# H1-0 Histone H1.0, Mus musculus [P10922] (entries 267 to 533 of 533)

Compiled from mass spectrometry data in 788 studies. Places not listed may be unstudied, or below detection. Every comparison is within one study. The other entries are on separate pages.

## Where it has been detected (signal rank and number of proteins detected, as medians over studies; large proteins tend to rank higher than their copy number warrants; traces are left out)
* neuroblastoma tumor — #1800 of 8200 (2 studies, 560 to 3100)
* granulosa cells — #1200 of 3200 (1 study)
* lacrimal gland — #800 of 1500 (1 study)
* IMG microglial cells — #1800 of 7700 (2 studies, 1300 to 2400)
* bone marrow neutrophils — #1300 of 4000 (3 studies, 1100 to 1700)
* nucleus accumbens — #920 of 1900 (3 studies, 260 to 3600)
* Th17 cells — #1700 of 6000 (1 study)
* bone marrow-derived macrophages (Mus musculus with Mycobacterium avium) — #1000 of 2100 (1 study)
* lymph node T cells — #1800 of 7000 (1 study)
* splenic CD4+ T cells — #890 of 1700 (1 study)
* blood myeloid cells — #1700 of 6000 (1 study)
* sperm — #1400 of 4200 (3 studies, 410 to 2200)
* LSK hematopoietic stem and progenitor cells — #880 of 1500 (1 study)
* blood progenitor cells — #2000 of 8300 (1 study)
* cortico-hippocampal neurons — #1500 of 4000 (1 study)
* rectus femoris muscle — #1200 of 2700 (1 study)
* alveolar macrophages — #1500 of 4000 (1 study)
* heart infarct border zone — #1300 of 2900 (1 study)
* blastocyst — #1800 of 5200 (2 studies, 940 to 2600)
* C2C12 myotubes — #1500 of 3800 (3 studies, 600 to 2000)
* ventral mesencephalon — #980 of 1500 (1 study)
* saliva — #1400 of 2700 (1 study)
* lung fibroblasts — #2300 of 7100 (1 study)
* medial prefrontal cortex — #1300 of 2400 (1 study)
* muscle satellite cells — #1400 of 2700 (1 study)
* iKras PDAC cells — #2000 of 5100 (1 study)
* Th2 cells — #2300 of 7200 (2 studies, 720 to 4000)
* synovial fluid cells — #1600 of 3100 (1 study)
* Hoxb8-FL cells — #1400 of 2600 (1 study)
* renal proximal tubule cells — #1300 of 2000 (1 study)
* cardiac outflow tract — #2300 of 6200 (1 study)
* bone marrow pro/pre-B cells — #1900 of 4200 (1 study)
* gastruloids — #2100 of 5000 (1 study)
* bone marrow inflammatory monocytes — #2500 of 6700 (1 study)
* Hoxb8 progenitor cells — #2100 of 4800 (1 study)
* lung adenocarcinoma cells — #2300 of 5500 (1 study)
* B16-F10 cells — #2600 of 7400 (1 study)
* retinal progenitor cells — #2100 of 4700 (1 study)
* embryonic stem cells — #2200 of 5100 (18 studies, middle half 1700 to 2700)
* podocytes — #2400 of 5500 (2 studies, 92 to 4700)
* round spermatids — #2500 of 6100 (2 studies, 1500 to 3500)
* pericytes — #2300 of 5000 (1 study)
* GT1-7 cells — #2000 of 3700 (1 study)
* MH22a cells — #2800 of 6300 (1 study)
* late 1-cell embryo — #2600 of 5200 (2 studies, 1800 to 3400)
* cortical astrocytes — #3200 of 6500 (1 study)
* skin fibroblasts — #2900 of 5400 (1 study)
* activated B cells — #3600 of 7800 (2 studies, 2000 to 5200)
* late 2-cell embryo — #3200 of 5200 (2 studies, 2800 to 3600)
* immortalized macrophages — #3300 of 4900 (1 study)
* embryo head — #4100 of 7400 (1 study)

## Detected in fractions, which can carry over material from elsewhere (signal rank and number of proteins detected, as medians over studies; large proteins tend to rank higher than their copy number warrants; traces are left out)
* brain microvessels, microvascular fragments — #3 of 9100 (1 study)
* dental epithelium, nucleus — #15 of 2000 (1 study)
* liver, pericentric heterochromatin — #16 of 2100 (1 study)
* leptotene/zygotene spermatocytes, chromatin — #18 of 1700 (1 study)
* retina outer nuclear layer, outer nuclear layer — #27 of 3200 (1 study)
* brain, pericentric heterochromatin — #38 of 2800 (1 study)
* pancreas, extracellular matrix-enriched fraction — #30 of 1200 (1 study)
* Neuro-2a cells, insoluble fraction — #31 of 800 (1 study)
* tail tendon, soluble fraction — #58 of 2600 (1 study)
* tail tendon, high salt/SDS extract — #39 of 1100 (1 study)
* primary hepatocytes, culture medium — #69 of 2900 (1 study)
* kidney, nuclear extract — #130 of 7200 (1 study)
* cerebellum, synaptic membranes — #90 of 3000 (1 study)
* forebrain excitatory neurons, nucleus — #77 of 2100 (1 study)
* pancreas, extracellular matrix — #24 of 200 (1 study)
* MIN6 cells, extracellular vesicles — #72 of 1100 (1 study)
* lung, insoluble fraction — #100 of 2000 (1 study)
* early differentiated embryonic stem cells, chromatin — #160 of 4200 (1 study)
* pancreatic ductal adenocarcinoma cells, integrin adhesion complexes — #54 of 420 (1 study)
* pluripotent stem cells, chromatin — #210 of 5600 (1 study)
* heart, decellularized extracellular matrix — #150 of 2600 (1 study)
* bone marrow neutrophils, neutrophil extracellular traps (Mus musculus with SFTS virus) — #200 of 4200 (1 study)
* liver, nuclear extract — #250 of 6500 (1 study)
* liver, post-nuclear supernatant — #200 of 3800 (1 study)
* sciatic nerve, myelin — #100 of 1000 (1 study)
* RAW264.7 cells, exosomes — #95 of 790 (1 study)
* lung, soluble fraction — #150 of 1900 (1 study)
* lung, nuclear extract — #330 of 7400 (1 study)
* liver, membranes — #230 of 3500 (1 study)
* skeletal muscle, insoluble fraction — #180 of 1800 (1 study)
* skeletal muscle, soluble fraction — #250 of 3100 (1 study)
* pachytene/diplotene/diakinesis spermatocytes, chromatin — #240 of 2000 (1 study)
* embryonic stem cells, chromatin — #320 of 3300 (6 studies, 62 to 1000)
* brown adipocytes, mitochondria — #330 of 3200 (1 study)
* K7M2 cells, extracellular vesicles — #160 of 700 (1 study)
* 4T1 cells, small extracellular vesicles — #370 of 3300 (2 studies, 110 to 620)
* spinal cord, insoluble fraction — #420 of 3800 (1 study)
* heart, mitochondria — #310 of 2000 (1 study)
* Neuro-2a cells, soluble fraction — #250 of 1300 (1 study)
* retina photoreceptor segments, photoreceptor segments — #400 of 3000 (1 study)
* cortical neuron soma, soma — #570 of 5800 (1 study)
* embryonic stem cells, acid-extracted histones — #270 of 1200 (1 study)
* MC3T3-E1 cells, matrix vesicles — #330 of 1600 (1 study)
* 4T1 cells, extracellular vesicles — #280 of 1100 (1 study)
* small intestinal epithelial cells, cytosol — #590 of 4900 (1 study)
* inferior colliculus, synaptosome-enriched P2 fraction — #600 of 4700 (1 study)
* heart, membranes — #610 of 4900 (1 study)
* cancer-associated fibroblasts, culture medium — #580 of 3400 (1 study)
* gonadal white adipocytes, culture medium — #830 of 6900 (1 study)
* GT1-7 cells, mitochondria — #590 of 3400 (1 study)
* bone marrow-derived dendritic cells, phagosomes — #500 of 2300 (1 study)
* brain, nucleus — #580 of 3100 (1 study)
* pancreas, soluble fraction — #660 of 4000 (1 study)
* embryonic stem cells, nucleus — #870 of 6700 (1 study)
* C2C12 cells, nucleus — #820 of 5800 (1 study)
* kidney, extracted fraction — #520 of 2300 (1 study)
* heart left ventricle, soluble fraction — #670 of 3800 (1 study)
* embryonic fibroblasts, chromatin gradient fraction 2 — #510 of 1900 (1 study)
* cerebral cortex, synaptoneurosomes — #1100 of 8600 (1 study)
* brain, synaptoneurosomes — #820 of 4300 (1 study)
* 8661 pancreatic cancer cells, culture medium — #650 of 2600 (1 study)
* iKras PDAC cells, OOPS organic phase — #650 of 2600 (1 study)
* hippocampus, synaptic membranes — #720 of 2900 (1 study)
* small intestinal epithelial cells, membranes — #1100 of 6400 (1 study)
* SCLC cells, extracellular vesicles — #670 of 2300 (1 study)
* epiblast stem cells, chromatin — #890 of 4000 (1 study)
* liver, nucleus — #780 of 2800 (1 study)
* bone marrow neutrophils, neutrophil extracellular traps — #1000 of 4600 (1 study)
* brain and spinal cord, myelin — #1100 of 4400 (1 study)
* lung, extracellular vesicles — #1000 of 3600 (1 study)
* brown adipose tissue, mitochondria — #1200 of 4300 (1 study)
* brain endothelial cells, extracellular vesicles — #1400 of 4900 (1 study)
* bone marrow, cytoplasm — #1800 of 7300 (1 study)
* bone marrow, membranes — #2500 of 8500 (1 study)

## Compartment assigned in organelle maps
* nucleus — kidney, liver, tibialis anterior muscle

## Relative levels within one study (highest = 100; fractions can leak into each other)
* mesangial cells 100, glomerular endothelial cells 90, podocytes 36
* kidney 100, liver 46, brain 32
* kidney 100
* blastocyst 100, late 1-cell embryo 51, morula 43, late 2-cell embryo 43, down to MII oocytes 9
* liver pericentric heterochromatin 100, brain pericentric heterochromatin 47, brain nucleus 2, liver nucleus 1
* microglia 100, cultured microglia 14, BV-2 cells 1
* cerebellum 100, hippocampus 39, cerebral cortex 33
* lung 100, kidney 55, large intestine 49, heart 47, down to bone marrow 2
* fractions of neural stem cells: nucleus 100, whole 20, cytosol 14
* cerebellum 100, olfactory bulb 36, septum 31, tectum 27, down to hippocampus 18
* cone photoreceptors 100, rod photoreceptors 74, retina 17
* fractions of 4T1 cells: small extracellular vesicles 100, 2800 g pellet 42, large extracellular vesicles 18, blebbisomes 2

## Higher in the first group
* trametinib plus nintedanib (3 days) vs untreated — secreted proteins in concentrated culture supernatant of mouse 9091 pancreatic cancer cells — 5.6-fold (n=3)
* trametinib plus nintedanib (7 days) vs untreated — secreted proteins in concentrated culture supernatant of mouse 9091 pancreatic cancer cells — 14-fold (n=3)
* obese vs lean mice, ultracentrifugation-isolated AdEVs — adipocyte-derived extracellular vesicles from epididymal white adipose tissue of male C57BL/6J mice, isolated by ultracentrifugation — 3-fold (n=4)
* MYCi361 vs untreated, both activated — primary B cells from mouse lymph nodes — 1.8-fold (n=3)
* quizartinib (24 h) vs untreated — mouse Ba/F3 cells expressing FLT3-ITD with the insertion in the juxtamembrane domain — 2-fold (n=4)
* mTOR inhibitor (2 days) vs normal E4.5 — single pre-implantation mouse embryos — 1.5-fold (n=5)
* mTOR inhibitor (5 days) vs normal E4.5 — single pre-implantation mouse embryos — 1.8-fold (n=4)
* 4 weeks vs 1 week of age — brain of C57BL/6J mice — 1.9-fold (n=9)
* Dot1l knockout vs wild type — mouse CD8 T cells activated and expanded in culture for 8 days — 1.7-fold (n=4)
* SGC-0946 vs DMSO — mouse CD8 T cells activated and expanded in culture for 8 days — 2.7-fold (n=4)
* DSS colitis day 80 vs healthy — decellularized extracellular matrix of colon from mice — 46-fold (n=5)
* CYLD-deficient vs wild-type, day 4 of reprogramming — mouse embryonic fibroblasts and early iPSC colonies during reprogramming with Yamanaka factors — 1.7-fold (n=3)
* serum/LIF steady state vs 2iL ground state — mouse E14Tg2a embryonic stem cells — 1.8-fold (n=3)
* RDEB vs wild type, 3-4 weeks old — forepaws of mice — 3.1-fold (n=3)
* 120 h vs 0 h — mouse embryonic stem cell-derived gastruloids — 2.8-fold (n=3)
* 96 h vs 0 h — mouse embryonic stem cell-derived gastruloids — 4.3-fold (n=3)
* Ant1 knockout vs wild type — hearts of C57BL/6J mice — 3.1-fold (n=3)
* Lrrc58 siRNA A vs scramble siRNA — primary hepatocytes isolated from mouse liver, cultured — 1.8-fold (n=5)
* Lrrc58 siRNA B vs scramble siRNA — primary hepatocytes isolated from mouse liver, cultured — 1.4-fold (n=5)
* day 4 neutrophils vs day 0 progenitors, control cells — neutrophils differentiated from mouse Hoxb8 cells for 4 days vs mouse Hoxb8 cell-derived progenitors, before differentiation — 3.2-fold (n=3)
* differentiated enterocyte-like state (Wnt inhibition with IWP-2) vs crypt-like state (Wnt stimulation with CHIR99021) — mini-gut organoids grown from mouse Lgr5+ intestinal stem cells in Matrigel — 1.5-fold (n=3)
* unilateral ureteral obstruction vs sham operation — kidney of adult mice — 1.8-fold (n=5)
* late 1-cell embryo vs MII oocyte — mouse oocytes and preimplantation embryos — 4.8-fold (n=3)
* AML1-ETO-driven vs MLL-AF9-driven leukemia — leukemia stem cell-enriched GFP+Kit+ bone marrow cells from mice transplanted with LSK cells transduced with an oncogene — 2.7-fold (n=4)
* Apc/Smad4 intestinal cancer cachexia vs wild-type littermates, males — liver of C57BL/6N-background mice — 1.3-fold (n=2)
* NPLC0393 vs no NPLC0393, both with CCl4 — liver of male C57BL/6 mice — 1.5-fold (n=3)
* high-fat diet vs normal chow diet — liver of adult male C57BL/6J mice — 2-fold (n=2)
* IgE and IL-33 vs untreated — cultured primary mouse mast cells — 1.5-fold (n=4)
* cycloheximide vs control — mouse NIH/3T3 fibroblasts — 3.8-fold (n=4)
* zileuton vs vehicle gel, both with imiquimod — back skin of adult mice — 1.6-fold (n=6)
* zygotene vs leptotene spermatocytes — sorted male germ cells from mouse testis — 1.6-fold (n=3)
* human aromatase overexpression (AROM+) vs wild type — testis of 11-month-old male mice — 7.4-fold (n=3)
* NHWD870 (4 mg/kg, 3 weeks) vs untreated — testis of six-week-old male C57 mice — 3.6-fold (n=3)

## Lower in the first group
* low-quality vs standard-quality feeder layer, medium at 16 h — conditioned medium of lethally irradiated mouse 3T3-J2 fibroblast feeder cells — quantified only in SQ 16 h (n=3)
* high-fat diet vs normal chow diet — aorta arch of adult male Ldlr-/- mice — 1.6-fold (n=5)
* high-fat diet vs regular chow diet, 6 months — aorta of Ldlr-deficient mice — 2.4-fold (n=4)
* LPS + IL-4 stimulation vs naive — primary B cells from mouse lymph nodes, activated in culture — 3.5-fold (n=3)
* activated vs naive — primary B cells from mouse lymph nodes — 4.4-fold (n=3)
* LPS and IL-4 (24 h) vs naive — CD19+ B cells sorted from lymph nodes of adult C57BL/6 mice — 2.7-fold (n=3)
* anti-CD40 + IL-4 (40 h) vs naive — B cells purified from lymph nodes of adult C57BL/6 mice — 3-fold (n=3)
* anti-IgM (40 h) vs naive — B cells purified from lymph nodes of adult C57BL/6 mice — 3.8-fold (n=3)
* anti-IgM + anti-CD40 (40 h) vs naive — B cells purified from lymph nodes of adult C57BL/6 mice — 4.8-fold (n=3)
* anti-IgM + anti-CD40 + IL-4 (40 h) vs naive — B cells purified from lymph nodes of adult C57BL/6 mice — 3.7-fold (n=3)
* anti-IgM + IL-4 (40 h) vs naive — B cells purified from lymph nodes of adult C57BL/6 mice — 4.3-fold (n=3)
* FOXO inhibitor vs none, both with L-carnitine under mTOR inhibitor for 5 days — single pre-implantation mouse embryos — 1.8-fold (n=5)
* cold (5 °C) vs thermoneutral (30 °C), 3 weeks — small-protein-enriched blood plasma of male C57BL/6J mice — 2.2-fold (n=8)
* leukemia with heterozygous mutant IL7R vs control pro/pre-B cells — sorted CD45-intermediate B220-intermediate IgM-negative pro- and pre-B cell precursors from bone marrow of mice — 1.8-fold (n=3)
* germline Ucp1 knockout vs wild type — brown adipose tissue of adult mice — 1.3-fold (n=8)
* high-fat diet vs normal chow diet — interscapular brown adipose tissue of mice — 1.3-fold (n=4)
* CD3/CD28 stimulation for 48 h vs not stimulated, Foxk1 knockout — CD8+ T cells from wild-type mice — 4-fold (n=4)
* wild-type C. rodentium-attached cells (6 dpi) vs uninfected — EpCAM+ colonic epithelial cells sorted from distal colon of C57BL/6 mice — 1.9-fold (n=3)
* CRM12 C. rodentium-attached cells (6 dpi) vs uninfected — EpCAM+ colonic epithelial cells sorted from distal colon of C57BL/6 mice — 1.6-fold (n=3)
* lysolecithin lesion at 14 dpi vs no injection — corpus callosum of mice — 2-fold (n=5)
* CLPP siRNA vs non-targeting control siRNA — mouse embryonic fibroblasts — 2.1-fold (n=4)
* CLPP siRNA vs control, both treated with 1.5 mM IMT for 48 h — mouse embryonic fibroblasts — 1.6-fold (n=4)
* 48 h of epiblast-like cell induction vs untreated — mouse embryonic stem cells (E14TG2a) differentiated towards epiblast-like cells — 3.2-fold (n=4)
* epiblast-like stem cells (72 h) vs 2iL ground state — mouse E14Tg2a embryonic stem cells — 1.5-fold (n=3)
* XO vs XX wild type — female 1.8 XX mouse embryonic stem cells — 1.7-fold (n=6)
* Klhl13 and Dusp9 heterozygous deletion vs XX wild type — female 1.8 XX mouse embryonic stem cells — 2-fold (n=6)
* 2i + LIF medium vs serum + LIF medium — chromatin purified by SPACE from 46C mouse embryonic stem cells — 2-fold (n=2)
* epiblast-like cells (48 h differentiation) vs naive embryonic stem cells, both wild type — epiblast-like cells differentiated for 48 h from mouse J1 embryonic stem cells vs naive mouse J1 embryonic stem cells cultured in 2i/LIF — 1.9-fold (n=3)
* 48 h vs 0 h — mouse embryonic stem cell-derived gastruloids — 1.8-fold (n=3)
* medium from Atg7 knockout adipocytes vs medium from wild type adipocytes, both on high-fat diet — medium conditioned for 24 h by gonadal white adipose tissue adipocytes from high-fat-diet-fed mice — 2.6-fold (n=4)
* Ssbp1 knockout vs control — ultrapure mitochondria isolated from hearts of 17-week-old mice — 5.1-fold (n=5)
* cardiac-specific Cox10 knockout vs wild type — heart of young mice — 1.6-fold (n=5)
* Lrpprc knockout vs control at 7 weeks of age — Percoll-purified mitochondria from hearts of mice — 2.4-fold (n=4)
* 4-OHT-induced Cdk8 deletion (Cdk8/19 knockout) vs ethanol vehicle — small intestinal organoids from VillinCreER T2 Cdk8 flox/flox Cdk19 knockout mice — 1.5-fold (n=3)
* ischemia-reperfusion injury vs sham, both on methionine-deprived diet — kidney of male mice — 1.8-fold (n=3)
* postnatal day 30 vs postnatal day 1, wild type — whole lenses of postnatal day 30 C57BL/6J mice vs whole lenses of postnatal day 1 C57BL/6J mice — 1.9-fold (n=3)
* CDAHFD vs regular chow — liver of mice — 2.1-fold (n=6)
* CCl4 vs olive oil control — liver of male C57BL/6 mice — 1.7-fold (n=3)
* hepatocyte Tsc1 knockout with RagA GTP vs wild type — livers of adult female mice after 24 h fasting — 1.8-fold (n=4)
* high-fat diet vs normal chow diet — liver of mice — 2-fold (n=8)
* bleomycin vs saline, in Vcan heterozygous mice — lung tissue of mice — 2.5-fold (n=3)
* bleomycin (21 days) vs PBS, in wild type — lung of adult C57BL/6J mice — 1.5-fold (n=3)
* 450 mOsm/l medium vs 350 mOsm/l control, both at 37 °C — quiescent primary lung fibroblasts from mice, grown to confluence in culture — 1.8-fold (n=2)
* day 21 vs day 7 of osteogenic differentiation — matrix vesicles isolated from extracellular matrix of MC3T3-E1 mouse osteoblast cultures — 1.4-fold (n=3)
* lean-mouse adipocyte EVs (ultracentrifugation) vs vehicle — SILAC heavy-labelled mouse MIN6 insulinoma cells — 1.6-fold (n=4)
* 24 h activation with anti-CD3/CD28 vs resting, young mice — naive CD4+ T cells purified from spleens of mice — 2.4-fold (n=3)
* Mettl9 knockout vs wild type — neural stem cells differentiated in culture from mouse E14 embryonic stem cells — 2.9-fold (n=3)
* valinomycin vs vehicle — mouse NIH-3T3 fibroblasts — 1.7-fold (n=3)
* postnatal day 5 vs day 2 — oocytes isolated from mouse ovaries — 8.2-fold (n=6)
* postnatal day 15 vs day 10 — oocytes isolated from mouse ovaries — quantified only in P10 (n=6)
* beta-cell Vps41 knockout vs floxed control — pancreatic islets of female mice — 1.5-fold (n=3)
* beta-cell Atg7 knockout vs littermate control — islets of Langerhans from young adult mice — 1.4-fold (n=3)
* 24 h 2D culture of primary hepatocytes vs whole liver — primary hepatocytes isolated from liver of adult male C57BL/6NTac mice and 2D-cultured vs liver of adult male C57BL/6NTac mice — 2.3-fold (n=8)
* Mycobacterium abscessus infection vs uninfected — microvesicles isolated from culture medium of mouse RAW 264.7 macrophages — 1.8-fold (n=3)
* rd10 retinal degeneration vs wild type — retinas of young adult C57BL/6J mice raised in the dark until P28 then in cyclic light — 1.8-fold (n=6)
* Pkp2 conditional knockout vs control — right ventricle of mice — 2-fold (n=5)
* 4 weeks vs 1 week of age — spleen of C57BL/6J mice — 1.9-fold (n=10)
* activated (CD11a-positive) vs control (CD11a-negative) CD4+ T cells, in wild-type mice — flow-sorted splenic CD4+ T cells from Plasmodium chabaudi-infected mice at day 6 of infection — 2.2-fold (n=3)
* activated (CD11a-positive) vs control (CD11a-negative) CD4+ T cells, in P2rx7 knockout mice — flow-sorted splenic CD4+ T cells from Plasmodium chabaudi-infected mice at day 6 of infection — 2-fold (n=3)
* corneal abrasion (18 h) vs basal, in Pax6+/+ mice — tears of adult female mice — 1.7-fold (n=5)

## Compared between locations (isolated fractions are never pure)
* big EVs vs small EVs — Mus musculus 4T1 cells — quantified only in small EVs (n=3)
* CD11b-high vs CD11b-low precursors, both from control mice — Mus musculus bone marrow monocytes — 1.5-fold higher (n=4)
* pericentric heterochromatin vs whole nuclei, brain — Mus musculus brain — 20-fold higher (n=3)
* brain capillary fraction vs whole brain lysate — Mus musculus — 8.1-fold higher (n=4)
* isolated brain endothelial cells vs full brain tissue — Mus musculus — 14-fold higher (n=4)
* cerebellum vs hippocampus, males — Mus musculus synaptic membranes — 4.2-fold higher (n=4)
* cerebellum vs frontal cortex — Mus musculus — 4.4-fold higher (n=8)
* dentate gyrus granule cells vs CA pyramidal cells — Mus musculus — 2.6-fold higher (n=2)
* dorsal spinal cord vs dorsal root ganglia — Mus musculus — 1.8-fold lower (n=6)
* BFP-positive vs reporter-negative cells — FACS-sorted cells from mouse embryonic stem cell-derived gastruloids — 2.8-fold lower (n=3)
* RFP-positive vs reporter-negative cells — FACS-sorted cells from mouse embryonic stem cell-derived gastruloids — 1.6-fold higher (n=3)
* kidney vs brain — Mus musculus — 3.1-fold higher (n=2)
* kidney vs brain — Mus musculus — 1.4-fold higher (n=2)
* kidney vs liver, ZT4 — Mus musculus nuclear extract — 1.7-fold higher (n=3)
* liver vs kidney — Mus musculus — 1.5-fold lower (n=4)
* liver vs brain — Mus musculus — 1.4-fold higher (n=2)
* pericentric heterochromatin vs whole nuclei, liver — Mus musculus liver — 57-fold higher (n=3)
* lung vs liver — Mus musculus membranes — 7.8-fold higher (n=3)
* nucleus vs whole cell input — mouse neural stem cells — 4.9-fold higher (n=4)
* nucleus vs cytosol — mouse neural stem cells — 6.6-fold higher (n=4)
* podocytes vs endothelial cells — Mus musculus — 2.5-fold lower (n=5)
* preCFU-E vs preMegE, both wild type — Mus musculus — 2.2-fold lower (n=3)
* outer nuclear layer vs photoreceptor segments, in control mice — Mus musculus — 17-fold higher (n=6)
* type IIb vs type I fibers — myosin-heavy-chain-immunolabeled, laser-microdissected skeletal muscle fibers from soleus and tibialis anterior of wild-type mice — 1.7-fold lower (n=15)
* telencephalon vs cerebellum — Mus musculus — 2-fold lower (n=4)

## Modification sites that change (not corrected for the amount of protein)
* S22 phosphorylation (P10922): pilocarpine-induced status epilepticus vs mock treatment, both 4 h after, diazepam given to both — hippocampus of adult male C57BL/6N mice — 2.5-fold higher (n=4)
* S22 phosphorylation (P10922): pilocarpine-induced status epilepticus vs mock treatment, both 24 h after, diazepam given to both — hippocampus of adult male C57BL/6N mice — 1.5-fold higher (n=4)
* S49 phosphorylation (P10922): pilocarpine-induced status epilepticus vs mock treatment, both 4 h after, diazepam given to both — hippocampus of adult male C57BL/6N mice — 1.3-fold higher (n=4)
* S92 phosphorylation (P10922): insulin (100 nM, 10 min) vs no insulin, in control cells — mouse 3T3-L1 adipocytes differentiated in culture — 1.7-fold lower (n=6)
* S92 phosphorylation (P10922): chronic insulin vs untreated, both insulin-stimulated — mouse 3T3-L1 adipocytes differentiated in culture — 2.3-fold lower (n=4)
* S92 phosphorylation (P10922): TNF vs untreated, both unstimulated — mouse 3T3-L1 adipocytes differentiated in culture — 2.9-fold lower (n=4)
* S92 phosphorylation (P10922): antimycin A vs untreated, both unstimulated — mouse 3T3-L1 adipocytes differentiated in culture — 2.4-fold lower (n=4)
* S92 phosphorylation (P10922): quizartinib (24 h) vs untreated — mouse Ba/F3 cells expressing FLT3-ITD with the insertion in the juxtamembrane domain — 4.4-fold higher (n=4)
* S92 phosphorylation (P10922): quizartinib (24 h) vs untreated — mouse Ba/F3 cells expressing FLT3-ITD with the insertion in the tyrosine kinase domain — 3.9-fold higher (n=4)
* S92 phosphorylation (P10922): 0.5 mM adenine (24 h) vs vehicle — immortalised PER2::LUC mouse embryonic fibroblasts — 3.6-fold lower (n=4)
* S92 phosphorylation (P10922): 9 µM SP600125 (24 h) vs vehicle — immortalised PER2::LUC mouse embryonic fibroblasts — 5.1-fold lower (n=4)